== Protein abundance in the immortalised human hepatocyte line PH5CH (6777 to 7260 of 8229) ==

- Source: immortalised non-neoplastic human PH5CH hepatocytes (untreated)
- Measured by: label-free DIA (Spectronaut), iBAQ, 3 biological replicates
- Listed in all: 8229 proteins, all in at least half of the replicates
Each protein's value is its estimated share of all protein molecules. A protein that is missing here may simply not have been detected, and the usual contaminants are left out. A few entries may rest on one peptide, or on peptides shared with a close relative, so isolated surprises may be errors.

- CGAS	1.1 ppm
- FIRRM	1.1 ppm
- PLPP6	1.1 ppm
- XYLT2	1 ppm
- PEX1	1 ppm
- HLA-E	1 ppm
- NUFIP1	1 ppm, detected in 2 of 3
- BCKDHB	1 ppm, detected in 2 of 3
- MFSD1	1 ppm
- TMEM132A	1 ppm
- CSNK1G1	1 ppm
- PCNT	1 ppm
- PGPEP1	1 ppm
- FBXL19	1 ppm
- AMMECR1L	1 ppm
- EML1	1 ppm
- PLEKHG2	1 ppm
- SREK1IP1	1 ppm
- KANK1	1 ppm
- GSTCD	1 ppm
- MAP3K4	1 ppm
- CYP2U1	1 ppm
- SCRN2	1 ppm
- BARD1	1 ppm
- POLE2	1 ppm
- IFT56	1 ppm
- ARNT	1 ppm
- WNK4	1 ppm
- UNC93B1	1 ppm
- NGLY1	1 ppm
- ASB6	1 ppm
- SHROOM1	1 ppm
- SIK2	1 ppm
- SNX13	1 ppm
- UBR3	1 ppm
- RBKS	1 ppm
- PIGO	1 ppm
- KLHL42	1 ppm
- TK2	1 ppm, detected in 2 of 3
- DOK1	1 ppm
- DTD2	1 ppm
- PARP9	1 ppm
- RPUSD4	1 ppm
- CLDN1	1 ppm
- STXBP5	1 ppm
- HNF1A	1 ppm
- RASA2	1 ppm
- ATP8B1	1 ppm
- CFI	1 ppm
- PDCD1LG2	1 ppm, detected in 2 of 3
- YEATS2	1 ppm
- FARP2	1 ppm
- ARVCF	1 ppm
- DUS1L	1 ppm
- VCPKMT	0.99 ppm
- COPZ2	0.99 ppm
- PLCH1	0.99 ppm
- L3MBTL2	0.99 ppm
- PTPRM	0.99 ppm
- IRF2	0.98 ppm, detected in 2 of 3
- ITM2B	0.98 ppm
- PHACTR2	0.98 ppm
- PTPN3	0.98 ppm
- HS6ST2	0.98 ppm
- RUSC1	0.98 ppm
- C3orf38	0.98 ppm
- KLHL12	0.98 ppm
- PLPP2	0.98 ppm
- MCUR1	0.98 ppm
- KHNYN	0.98 ppm
- SECISBP2L	0.97 ppm
- FRS2	0.97 ppm
- RREB1	0.97 ppm
- GAS6	0.97 ppm
- PPP1R13B	0.97 ppm
- MOB3A	0.96 ppm
- APBB2	0.96 ppm
- NDUFV3	0.96 ppm
- HASPIN	0.96 ppm
- CENPE	0.96 ppm
- ZNF106	0.96 ppm
- EPC2	0.96 ppm
- PRAG1	0.96 ppm
- SLC49A4	0.95 ppm
- DCUN1D4	0.95 ppm
- RNF216	0.95 ppm
- SHROOM2	0.95 ppm
- CPNE7	0.95 ppm
- PROS1	0.95 ppm
- DGUOK	0.95 ppm
- L1RE1	0.95 ppm
- CEP20	0.94 ppm
- APBA3	0.94 ppm
- SULT1C4	0.94 ppm
- NRBP2	0.94 ppm
- PASK	0.94 ppm
- ULK3	0.94 ppm
- SNX16	0.94 ppm
- FBH1	0.94 ppm
- NHS	0.94 ppm, detected in 2 of 3
- E2F3	0.93 ppm
- ELOVL7	0.93 ppm
- HMGXB4	0.93 ppm
- IL17RA	0.93 ppm
- ZSCAN26	0.93 ppm
- CD274	0.93 ppm
- IFT172	0.93 ppm
- TNS2	0.93 ppm
- DENND3	0.93 ppm
- MED13	0.93 ppm
- PHYKPL	0.92 ppm
- ID3	0.92 ppm
- POC5	0.92 ppm
- NAAA	0.92 ppm
- ERN1	0.92 ppm
- LAMB2	0.92 ppm
- ZNF22	0.92 ppm
- DTNA	0.92 ppm
- PBX1	0.92 ppm
- CEP78	0.92 ppm
- BRPF1	0.92 ppm
- ADAMTS1	0.91 ppm
- LENG9	0.91 ppm
- SPPL2B	0.91 ppm
- APAF1	0.91 ppm
- NEK4	0.91 ppm, detected in 2 of 3
- GATA6	0.91 ppm
- FAM89A	0.9 ppm
- TTC39C	0.9 ppm
- HEG1	0.9 ppm
- ANKRD13D	0.9 ppm
- ZNF732	0.9 ppm, detected in 2 of 3
- SNAPC4	0.9 ppm
- GPN2	0.9 ppm
- DXO	0.9 ppm
- ITFG2	0.9 ppm
- PRR12	0.9 ppm
- GGT5	0.9 ppm
- RAD17	0.89 ppm
- LHFPL2	0.89 ppm
- AFG1L	0.89 ppm
- NME2P1	0.89 ppm
- FBXW9	0.89 ppm
- B4GALT5	0.89 ppm
- AGAP1	0.89 ppm
- ATP13A3	0.89 ppm
- CRBN	0.89 ppm
- ASPA	0.88 ppm, detected in 2 of 3
- ASPHD1	0.88 ppm
- DIS3L	0.88 ppm
- TUT4	0.88 ppm
- MAN2B2	0.88 ppm
- SECISBP2	0.88 ppm
- LSM11	0.88 ppm
- IRAK2	0.87 ppm
- IFNGR1	0.87 ppm
- FAM234A	0.87 ppm
- ATRIP	0.87 ppm
- ZBTB33	0.87 ppm
- CEP135	0.87 ppm
- RFXANK	0.87 ppm
- SPTBN2	0.87 ppm
- RBM41	0.87 ppm
- CRACR2A	0.87 ppm, detected in 2 of 3
- PABPC5	0.86 ppm
- FLRT3	0.86 ppm
- CNNM4	0.86 ppm
- CCNL2	0.86 ppm
- MT-ND5	0.86 ppm
- SEMA4B	0.86 ppm
- SESN2	0.86 ppm
- PIK3CA	0.85 ppm
- PRMT9	0.85 ppm
- ANKIB1	0.85 ppm
- PI4K2B	0.85 ppm
- SPRY2	0.85 ppm
- MEX3B	0.84 ppm
- HOMER1	0.84 ppm
- GAB1	0.84 ppm
- BTN3A3	0.84 ppm, detected in 2 of 3
- TEAD4	0.84 ppm
- COL6A5	0.84 ppm
- S1PR3	0.84 ppm
- TGFBRAP1	0.84 ppm
- MARCHF7	0.83 ppm
- DENND5A	0.83 ppm
- SUPT20H	0.83 ppm
- TMEM161A	0.83 ppm
- DIPK2A	0.83 ppm
- CBLB	0.83 ppm
- CTH	0.83 ppm
- PNPLA8	0.83 ppm
- GORASP1	0.83 ppm
- ZNF581	0.83 ppm
- PET117	0.83 ppm, detected in 2 of 3
- TNK1	0.82 ppm
- ZNF316	0.82 ppm
- KANSL3	0.82 ppm
- WIPI1	0.82 ppm
- ABHD3	0.82 ppm
- STARD4	0.82 ppm
- LEG1	0.82 ppm
- ULK1	0.82 ppm
- COLEC12	0.82 ppm
- ATP2B2	0.81 ppm
- USP33	0.81 ppm
- ZMYM1	0.81 ppm
- SLC20A2	0.81 ppm
- DMXL1	0.81 ppm
- HMGCR	0.81 ppm
- GTPBP2	0.81 ppm
- ZNF644	0.8 ppm
- C19orf12	0.8 ppm
- F2RL1	0.8 ppm
- PPP2R2D	0.8 ppm
- TMEM102	0.8 ppm
- ARMH3	0.8 ppm
- SFXN5	0.8 ppm
- ANKRD27	0.8 ppm
- UBXN8	0.8 ppm
- MMRN2	0.79 ppm
- CCND3	0.79 ppm, detected in 2 of 3
- PABIR2	0.79 ppm, detected in 2 of 3
- TTC14	0.79 ppm
- CA5B	0.79 ppm
- DNAJC14	0.79 ppm
- TRAPPC9	0.79 ppm
- PIAS1	0.79 ppm
- TNIK	0.79 ppm
- CENPI	0.79 ppm
- SPRYD3	0.79 ppm
- ELK3	0.79 ppm
- MBD4	0.78 ppm
- ABRAXAS1	0.78 ppm
- CEP192	0.78 ppm
- SGPP1	0.78 ppm
- C3orf33	0.78 ppm
- PKNOX1	0.78 ppm
- RBBP8	0.78 ppm
- LCAT	0.78 ppm
- SLC15A4	0.77 ppm
- UPF3A	0.77 ppm
- MT-ND2	0.77 ppm
- TLCD3A	0.77 ppm, detected in 2 of 3
- ELK1	0.77 ppm
- VWA5B2	0.77 ppm
- LDOC1	0.77 ppm
- TFE3	0.77 ppm
- FBXO42	0.77 ppm
- USP37	0.77 ppm
- GKAP1	0.77 ppm
- ABCC3	0.77 ppm
- DHRSX	0.77 ppm
- RAD9A	0.77 ppm
- PIKFYVE	0.76 ppm
- TSC1	0.76 ppm
- ATG4A	0.76 ppm
- AP5M1	0.76 ppm
- SLC6A8	0.76 ppm
- WWC2	0.76 ppm
- PUS10	0.76 ppm
- DNM3	0.76 ppm
- MATN2	0.76 ppm
- BRF1	0.75 ppm
- MED9	0.75 ppm
- MAP4K2	0.75 ppm
- PRKAB2	0.75 ppm
- CLK1	0.75 ppm
- PEAK1	0.75 ppm
- DFFB	0.75 ppm
- ARHGEF26	0.75 ppm
- SEMA3C	0.75 ppm, detected in 2 of 3
- RPL10L	0.74 ppm, detected in 2 of 3
- CISD3	0.74 ppm, detected in 2 of 3
- NDFIP2	0.74 ppm
- FOXJ2	0.74 ppm
- KLHDC3	0.74 ppm
- KMT5C	0.74 ppm, detected in 2 of 3
- SLC17A5	0.74 ppm
- IBTK	0.74 ppm
- COQ4	0.74 ppm
- NDUFAF6	0.73 ppm
- DAAM1	0.73 ppm
- MAPDA	0.73 ppm
- CLTRN	0.73 ppm, detected in 2 of 3
- VCAN	0.73 ppm
- NCAM2	0.73 ppm
- LDAF1	0.72 ppm, detected in 2 of 3
- ABCA13	0.72 ppm
- DHX32	0.72 ppm
- TYW1	0.72 ppm
- TNC	0.72 ppm
- FAM219A	0.72 ppm
- LPAR1	0.72 ppm
- C1orf159	0.72 ppm
- MAGED4	0.71 ppm
- KRT20	0.71 ppm, detected in 2 of 3
- SH3TC1	0.71 ppm
- DGAT1	0.71 ppm
- PRMT6	0.71 ppm
- ACVR1	0.71 ppm
- RNF10	0.71 ppm
- DENND6A	0.71 ppm
- MAPK6	0.71 ppm
- BTBD10	0.71 ppm
- PRDM10	0.7 ppm
- PLXNA3	0.7 ppm
- SSH1	0.7 ppm
- FOXL2	0.7 ppm
- NAV3	0.7 ppm
- LRP8	0.7 ppm
- NIBAN1	0.7 ppm
- CLIC6	0.7 ppm
- TAS2R1	0.7 ppm
- DAB2IP	0.7 ppm
- METTL17	0.69 ppm
- INSR	0.69 ppm
- DLG5	0.69 ppm
- UVSSA	0.69 ppm
- PTPRE	0.69 ppm
- TAF1C	0.69 ppm
- ICOSLG	0.69 ppm
- CERS6	0.68 ppm
- PIBF1	0.68 ppm
- DMXL2	0.68 ppm
- ASAP2	0.68 ppm
- ACAD10	0.68 ppm
- TRIM38	0.68 ppm
- CACNA2D1	0.68 ppm
- YAF2	0.68 ppm
- PPM1M	0.68 ppm
- EVI5L	0.68 ppm
- LDLRAP1	0.68 ppm
- CBY1	0.67 ppm
- HLA-H	0.67 ppm
- IFT122	0.67 ppm
- SEMA7A	0.67 ppm
- CHSY1	0.67 ppm
- GPR180	0.67 ppm
- LYPD1	0.67 ppm
- ZNF292	0.67 ppm
- VEZF1	0.67 ppm
- RAB3IL1	0.67 ppm
- ANGEL2	0.66 ppm
- CCNT2	0.66 ppm
- KBTBD6	0.66 ppm
- LIN54	0.66 ppm
- NEK1	0.66 ppm
- AKR1C4	0.66 ppm
- ARHGAP21	0.66 ppm
- VGLL4	0.66 ppm
- PIEZO1	0.66 ppm
- FHIP1B	0.66 ppm
- COL8A1	0.66 ppm, detected in 2 of 3
- STARD9	0.66 ppm
- RCN3	0.65 ppm
- DOLPP1	0.65 ppm
- FOXO1	0.65 ppm
- TPST2	0.65 ppm
- BACH1	0.65 ppm
- LRRC41	0.65 ppm
- ATG14	0.65 ppm
- FGD6	0.65 ppm
- OFD1	0.65 ppm
- ASXL2	0.65 ppm
- LOXL1	0.65 ppm
- ERBB3	0.64 ppm, detected in 2 of 3
- DOCK6	0.64 ppm
- SLC39A11	0.64 ppm, detected in 2 of 3
- SHC2	0.64 ppm
- ANKRD16	0.64 ppm
- PRG4	0.64 ppm
- SETX	0.64 ppm
- FILIP1	0.64 ppm
- CCP110	0.64 ppm
- DOCK11	0.64 ppm
- KLF3	0.63 ppm
- RC3H1	0.63 ppm
- TAF3	0.63 ppm
- B3GNT2	0.63 ppm
- FEZ2	0.63 ppm, detected in 2 of 3
- LIN37	0.63 ppm, detected in 2 of 3
- SPHK2	0.63 ppm
- PRR3	0.63 ppm, detected in 2 of 3
- ULBP2	0.63 ppm, detected in 2 of 3
- CMC4	0.63 ppm
- WDR47	0.63 ppm
- MRNIP	0.63 ppm
- BSCL2	0.63 ppm, detected in 2 of 3
- KIAA1217	0.62 ppm
- MAF1	0.62 ppm
- CGNL1	0.62 ppm
- XYLB	0.62 ppm, detected in 2 of 3
- SNED1	0.62 ppm
- SLC25A28	0.62 ppm
- LARP6	0.62 ppm
- CHFR	0.62 ppm
- TOPORS	0.62 ppm
- EFNB3	0.62 ppm
- NAA80	0.62 ppm, detected in 2 of 3
- HFE	0.62 ppm
- NAV2	0.61 ppm
- PLXNA4	0.61 ppm
- WDFY2	0.61 ppm
- RGP1	0.61 ppm
- PLEKHF1	0.61 ppm
- DPYD	0.61 ppm
- FAAP100	0.61 ppm
- RALGAPA1	0.61 ppm
- CARD11	0.61 ppm
- ENC1	0.61 ppm
- GPRIN1	0.61 ppm
- HDAC8	0.61 ppm
- DPP7	0.61 ppm
- UBE2J2	0.61 ppm
- RAPGEF2	0.61 ppm
- PHF19	0.6 ppm
- TANC2	0.6 ppm
- BRIP1	0.6 ppm
- SGO2	0.6 ppm
- SNX14	0.6 ppm
- GFOD2	0.6 ppm
- RNF13	0.6 ppm
- C2CD2L	0.59 ppm
- NEBL	0.59 ppm
- ZNF169	0.59 ppm
- GON4L	0.59 ppm
- MGA	0.59 ppm
- MYO10	0.59 ppm
- DSE	0.59 ppm
- FLT1	0.59 ppm
- SARM1	0.58 ppm
- SLC25A44	0.58 ppm
- ZNF580	0.58 ppm
- RETREG2	0.58 ppm
- KLHDC2	0.58 ppm
- KCTD21	0.58 ppm, detected in 2 of 3
- CCDC32	0.58 ppm
- DCAF15	0.58 ppm
- PLXNA2	0.58 ppm
- AHDC1	0.58 ppm
- SIAE	0.58 ppm
- FBXL20	0.58 ppm
- NEIL3	0.58 ppm
- UQCC6	0.58 ppm, detected in 2 of 3
- CYREN	0.58 ppm
- NOSTRIN	0.58 ppm
- MAN2A2	0.58 ppm
- PDE3B	0.58 ppm, detected in 2 of 3
- LGR4	0.58 ppm
- DGKE	0.57 ppm
- WNK2	0.57 ppm
- HMG20B	0.57 ppm
- CD40	0.57 ppm
- ITFG1	0.57 ppm, detected in 2 of 3
- ADAT2	0.57 ppm
- ICA1	0.57 ppm
- TROAP	0.57 ppm
- SDK2	0.57 ppm
- SEPSECS	0.57 ppm
- TXNDC11	0.57 ppm
- TRAPPC10	0.57 ppm
- KIRREL3-AS3	0.57 ppm, detected in 2 of 3
- TERF1	0.57 ppm
- PJA2	0.57 ppm
- CBX2	0.56 ppm
- ZNF574	0.56 ppm
- SELENOK	0.56 ppm
- KDM6A	0.56 ppm
- DEPDC1B	0.56 ppm
- MADD	0.56 ppm
- MSH5	0.56 ppm
- RNF141	0.56 ppm
- NSMAF	0.56 ppm
- RHBDD1	0.56 ppm, detected in 2 of 3
- ZFP64	0.56 ppm
- EID2	0.56 ppm
- NUS1	0.56 ppm
- ARFGEF3	0.55 ppm
- PATJ	0.55 ppm
- NEK3	0.55 ppm
- KPTN	0.55 ppm
- WWC1	0.55 ppm
- KDM3A	0.55 ppm